Proteome of wild-type primary mouse embryonic fibroblasts (rows 1–453 of 6350)

Primary embryonic fibroblasts were isolated at embryonic day 13–14 from litters of mice heterozygous for both Ranbp9 and Trp53, and the wild-type littermate cells were profiled at early passage under ordinary growth conditions. RanBP9 is the core scaffold of the CTLH complex, a multi-subunit E3 ubiquitin ligase, and p53 is the classic tumour suppressor. These wild-type cells are the reference for the mutant genotypes studied alongside them.

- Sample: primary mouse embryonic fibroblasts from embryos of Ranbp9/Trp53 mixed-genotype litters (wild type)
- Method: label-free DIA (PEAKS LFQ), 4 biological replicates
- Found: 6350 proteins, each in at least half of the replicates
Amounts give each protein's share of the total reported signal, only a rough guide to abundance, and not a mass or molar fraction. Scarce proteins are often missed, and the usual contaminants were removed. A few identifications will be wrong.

Vim: 2.4%; H2bc4: 0.91%; Rps27a: 0.87%; H3c1: 0.74%; H2bc1: 0.64%; Ahnak: 0.61%; Hspa5: 0.61%; Calr: 0.57%; H4c1: 0.57%; Tpm1: 0.51%; Pdia3: 0.51%; Hsp90b1: 0.5%; Hsp90ab1: 0.47%; Hspa8: 0.47%; Ppia: 0.44%.
Serpinh1: 0.43%; Anxa2: 0.41%; Eef1a1: 0.41%; H2bc26: 0.4%; Myh9: 0.38%; Flna: 0.38%; P4hb: 0.36%; Anxa1: 0.33%; Pkm: 0.32%; Tagln2: 0.32%; Hspe1: 0.31%; Pdia6: 0.3%; Tpm4: 0.3%; Lgals1: 0.3%; Hnrnpk: 0.29%.
Rps10: 0.28%; Anxa5: 0.27%; Hnrnpa2b1: 0.27%; Prdx1: 0.27%; Eno1: 0.27%; Tubb5: 0.26%; Tagln: 0.26%; Calu: 0.24%; Rps3: 0.24%; Eef2: 0.24%; Mdh2: 0.24%; Pfn1: 0.24%; Atp5f1a: 0.23%; Rps7: 0.23%; Rpl7a: 0.23%.
Lmna: 0.23%; Rtn4: 0.23%; Fn1: 0.23%; Slc25a5: 0.23%; Ncl: 0.22%; Col1a1: 0.22%; Cfl1: 0.22%; Rplp2: 0.22%; Rps3a: 0.21%; Rpl38: 0.21%; Hspd1: 0.21%; Rps9: 0.21%; Eef1b: 0.21%; Rps18: 0.21%; Rps13: 0.21%.
Rpl6: 0.21%; Rps12: 0.21%; Hspe1-rs1: 0.2%; Hspa9: 0.2%; Rps8: 0.2%; Atp5f1b: 0.2%; Fkbp10: 0.2%; Rps16: 0.2%; S100a4: 0.19%; Myl12b: 0.19%; Rack1: 0.19%; Rpsa: 0.19%; Anxa6: 0.18%; Rpl27: 0.18%; Actn1: 0.18%.
Flnb: 0.18%; Rplp2-ps1: 0.18%; Slc25a4: 0.18%; Rpl12: 0.17%; Eef1g: 0.17%; Ywhaz: 0.17%; Rps19: 0.17%; Canx: 0.17%; Hnrnpa3: 0.17%; Rpl15: 0.17%; Rplp0: 0.16%; Rpl4: 0.16%; Ckap4: 0.16%; Ppib: 0.16%; Rpl23: 0.16%.
Hnrnpab: 0.16%; Tagln3: 0.16%; Hnrnpa1: 0.15%; Rps25: 0.15%; S100a6: 0.15%; Rps14: 0.15%; Rpl11: 0.15%; Rpl23a: 0.15%; Eif5a: 0.15%; Gsto1: 0.15%; Ldha: 0.15%; Rps2: 0.15%; Eif5a2: 0.14%; Npm1: 0.14%; Rpl14: 0.14%.
Ahnak2: 0.14%; Rpl26: 0.14%; Tpm2: 0.14%; Thbs1: 0.14%; Esd: 0.14%; Eif4a1: 0.14%; H1-5: 0.14%; Actn4: 0.14%; Rpl7: 0.13%; Rps15a: 0.13%; Lamp2: 0.13%; Srsf1: 0.13%; Rpl13a: 0.13%; Txn: 0.13%; Pgam1: 0.13%.
Myl6: 0.13%; Plec: 0.13%; Hsp90aa1: 0.13%; Hnrnpu: 0.12%; Cald1: 0.12%; Rps5: 0.12%; Rpl17: 0.12%; Rpl18: 0.12%; Itgb1: 0.12%; Slc25a3: 0.12%; Cs: 0.12%; Col12a1: 0.12%; Rpl3: 0.12%; Rpl30: 0.12%; Ran: 0.12%.
Rps28: 0.12%; Vcp: 0.12%; Rpl5: 0.12%; Rpl27a: 0.12%; Msn: 0.12%; Lrrc59: 0.12%; Cltc: 0.12%; Gsn: 0.11%; Rps11: 0.11%; Txndc5: 0.11%; Col1a2: 0.11%; Ssr1: 0.11%; Rpl31: 0.11%; Wdr1: 0.11%; Rpl34: 0.11%.
Calm2: 0.11%; Rps20: 0.11%; Vcl: 0.11%; Cnn2: 0.11%; Tpm3-rs7: 0.11%; Rpl22: 0.1%; Got2: 0.1%; Rpl9: 0.1%; Ctsd: 0.1%; Rpl18a: 0.1%; Rcn3: 0.099%; Rab1a: 0.098%; Rps26: 0.097%; Cox4i1: 0.096%; Ptbp1: 0.096%.
Trap1: 0.095%; Hnrnpf: 0.095%; Cavin1: 0.095%; Acta2: 0.095%; Rpl8: 0.094%; Rpl13: 0.094%; Vdac2: 0.092%; Rpl28: 0.092%; Vdac1: 0.092%; Pgk1: 0.092%; Rps24: 0.092%; Kpnb1: 0.092%; Clic1: 0.091%; Phgdh: 0.09%; Dstn: 0.09%.
Cyb5r3: 0.09%; Rps4x: 0.09%; Rpl10a: 0.088%; Cnn1: 0.087%; Thy1: 0.087%; Fkbp9: 0.087%; Rps6: 0.086%; Cav1: 0.086%; Aldoa: 0.086%; Aldh2: 0.086%; Ptges3: 0.085%; Tln1: 0.085%; Atp5mg: 0.084%; Pdia4: 0.084%; Ywhae: 0.084%.
Arpc4: 0.084%; Trim28: 0.083%; Phb1: 0.083%; Cct8: 0.083%; Actn2: 0.083%; Rpl21: 0.083%; Cap1: 0.082%; Rpl36: 0.082%; Rpl19: 0.082%; Shmt2: 0.082%; Rac1: 0.081%; Flnc: 0.081%; Eef1d: 0.081%; H1-4: 0.08%; Naca: 0.08%.
Hdlbp: 0.08%; Ganab: 0.08%; Prmt1: 0.08%; Oat: 0.079%; Hnrnpd: 0.079%; Ddx5: 0.079%; Rps17: 0.079%; Gm6133: 0.078%; Actr3: 0.078%; Manf: 0.078%; Pgrmc1: 0.078%; Cnn3: 0.078%; Fscn1: 0.077%; Hm13: 0.077%; Gdi2: 0.077%.
Tkt: 0.077%; Aldoart1: 0.077%; Cct4: 0.076%; S100a11: 0.076%; Nme2: 0.076%; Hnrnpc: 0.076%; Cct7: 0.074%; Rps21: 0.073%; Hyou1: 0.073%; Snd1: 0.073%; Anxa3: 0.072%; Arhgdia: 0.071%; Uba1: 0.071%; Rpl35: 0.071%; Cct6a: 0.071%.
Rasl2-9: 0.071%; Tpt1: 0.07%; Rac3: 0.07%; Palld: 0.07%; Pcbp1: 0.07%; Tpi1: 0.07%; Serbp1: 0.069%; Rcn1: 0.069%; Fbln2: 0.068%; Srsf7: 0.068%; G3bp1: 0.068%; Rpl10: 0.067%; Pcbp2: 0.067%; Snu13: 0.067%; Cox6c: 0.067%.
Sptan1: 0.067%; Iqgap1: 0.067%; Srsf3: 0.067%; Rpl24: 0.067%; Glud1: 0.067%; Atp1a1: 0.066%; Erp29: 0.065%; Rbm3: 0.065%; Camk2d: 0.065%; Rrbp1: 0.064%; Prdx2: 0.064%; Set: 0.064%; Rps23: 0.064%; Hmgb1: 0.064%; Ddost: 0.064%.
Hmga1: 0.064%; Txnrd1: 0.064%; Nedd4: 0.064%; Prdx5: 0.064%; Cct2: 0.063%; Psma1: 0.062%; Atp2a2: 0.062%; Cd44: 0.062%; Rpn2: 0.061%; Capzb: 0.061%; Krt7: 0.061%; Cct3: 0.061%; Atp5me: 0.061%; Ptma: 0.061%; Gfap: 0.06%.
Cct5: 0.06%; Cycs: 0.06%; Idh2: 0.06%; Tcp1: 0.06%; Myh10: 0.06%; Cttn: 0.06%; Tardbp: 0.059%; Rpl32: 0.059%; Pabpc1: 0.058%; Sfpq: 0.058%; Pdlim7: 0.057%; Stt3a: 0.057%; Eif4h: 0.057%; Ctsb: 0.057%; Eif2s1: 0.057%.
Pcna: 0.057%; Rps15: 0.056%; Atp5pd: 0.056%; Ephx1: 0.056%; Ipo5: 0.056%; Npc2: 0.055%; Psat1: 0.055%; Phb2: 0.055%; Col5a1: 0.055%; Vapa: 0.055%; Ywhag: 0.055%; Srsf2: 0.054%; Map2: 0.054%; Psmc2: 0.054%; Rab7a: 0.054%.
Eif3a: 0.054%; Capn2: 0.054%; Lasp1: 0.054%; Stip1: 0.054%; Ndufa4: 0.054%; Fus: 0.053%; Eif3c: 0.053%; Pgk2: 0.053%; Nars1: 0.053%; Hnrnpm: 0.053%; Acot7: 0.053%; Gnb2: 0.053%; Sptbn1: 0.052%; Atp5f1c: 0.052%; Psma7: 0.052%.
Ssr4: 0.052%; H2az1: 0.052%; Rab11b: 0.052%; Vars1: 0.052%; Septin7: 0.052%; Cox6b1: 0.051%; Ldhc: 0.051%; Erp44: 0.051%; Dlst: 0.051%; Uba1y: 0.051%; Fasn: 0.051%; Pdlim5: 0.051%; Psmb1: 0.051%; Cdc42: 0.051%; Nap1l1: 0.051%.
Ssb: 0.051%; Aco2: 0.051%; Rab11a: 0.051%; Prdx6: 0.051%; Cavin2: 0.05%; Nup85: 0.05%; Pa2g4: 0.05%; Atic: 0.05%; Zpr1: 0.049%; Anp32b: 0.049%; Mtco2: 0.049%; Epb41l3: 0.049%; Rpl36a: 0.049%; Dhx9: 0.049%; Rpn1: 0.049%.
Mybbp1a: 0.049%; Elavl1: 0.048%; Nqo1: 0.048%; Hdgf: 0.048%; St13: 0.048%; Itga5: 0.048%; Ass1: 0.048%; Caprin1: 0.048%; Gnai2: 0.048%; Pex1: 0.048%; Atp5po: 0.047%; Septin2: 0.047%; Atp1a3: 0.047%; Fh: 0.047%; Psma6: 0.047%.
Dync1h1: 0.047%; Dld: 0.047%; Ddx21: 0.047%; Sec61b: 0.047%; Maoa: 0.047%; Rsu1: 0.047%; Eif3e: 0.046%; Nme1: 0.046%; P4ha1: 0.046%; Arcn1: 0.046%; Pgd: 0.046%; Prdx6b: 0.046%; Ywhah: 0.046%; Nono: 0.045%; Idh3a: 0.045%.
Pck2: 0.045%; Myo1c: 0.045%; Rpl35a: 0.045%; Hnrnpl: 0.045%; Csrp1: 0.045%; Bzw1: 0.045%; Vat1: 0.045%; Nucb1: 0.045%; Nolc1: 0.045%; Gpi: 0.044%; Eif2s2: 0.044%; Bgn: 0.044%; Fbl: 0.044%; Ugdh: 0.044%; Actr2: 0.044%.
Snrpd2: 0.044%; Dhx15: 0.044%; Lman2: 0.044%; Hnrnpdl: 0.044%; Lman1: 0.044%; Uggt1: 0.044%; Hspa4: 0.044%; Copb1: 0.044%; Psmc1: 0.044%; Dars1: 0.044%; Prdx3: 0.044%; Serpine1: 0.044%; Eif3h: 0.044%; Gstp1: 0.043%; Ywhab: 0.043%.
Atp5mf: 0.043%; Ehd2: 0.043%; Sdha: 0.043%; Aimp2: 0.043%; Lox: 0.043%; Psmb6: 0.043%; S100a10: 0.043%; Rars1: 0.043%; Acaa1a: 0.043%; Psma4: 0.043%; Lrp1: 0.043%; C1qbp: 0.043%; Ap2m1: 0.043%; Aldoart2: 0.042%; Arpc1b: 0.042%.
Atp2a1: 0.042%; Dlat: 0.042%; Akr1a1: 0.042%; Map4: 0.042%; Tufm: 0.042%; Psap: 0.042%; Zyx: 0.042%; Dad1: 0.042%; Slc3a2: 0.042%; Mocs3: 0.042%; Snrpd3: 0.042%; Iars1: 0.042%; Ppp2r1a: 0.042%; Bclaf1: 0.042%; Sdhb: 0.041%.
Arpc2: 0.041%; Colgalt1: 0.041%; Psmc3: 0.041%.

Vimentin leads the list by a wide margin, as expected for mesenchymal cells, and is followed by core histones and endoplasmic reticulum chaperones such as BiP, calreticulin, endoplasmin and several protein disulfide-isomerases. The collagen chaperone serpin H1, fibronectin, transgelin and tropomyosins also rank near the top, consistent with matrix-secreting, contractile fibroblasts.